Triticum aestivum LOC123104746 (UTP--glucose-1-phosphate uridylyltransferase) [A0A1D6S518]

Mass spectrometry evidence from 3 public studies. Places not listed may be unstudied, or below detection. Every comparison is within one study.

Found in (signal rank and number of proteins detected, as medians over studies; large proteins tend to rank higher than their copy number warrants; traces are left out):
- root	no. 7 of 6100 (1 study)
- leaf	no. 36 of 4100 (1 study)

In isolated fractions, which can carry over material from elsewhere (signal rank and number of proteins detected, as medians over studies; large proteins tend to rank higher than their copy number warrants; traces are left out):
- grain flour, albumin/globulin extract	no. 120 of 430 (1 study)